Oryza sativa Probable adenylate kinase 5, chloroplastic (Os08g0288200)

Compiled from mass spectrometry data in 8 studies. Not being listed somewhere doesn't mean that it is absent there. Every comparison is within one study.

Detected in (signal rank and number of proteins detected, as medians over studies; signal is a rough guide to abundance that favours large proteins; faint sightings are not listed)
- leaf [rank 670 of 4500 (6 studies, 250 to 3800)]
- leaf (Oryza sativa with Magnaporthe oryzae) [rank 750 of 2300 (1 study)]
- seedling [rank 1200 of 4200 (1 study)]
- shoot (Oryza sativa with Rhizoctonia solani) [rank 1400 of 4300 (1 study)]
- shoot [rank 1600 of 4300 (1 study)]

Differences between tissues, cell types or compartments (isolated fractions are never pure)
- Oryza sativa; seed vs leaf: 3.2-fold lower (n=3)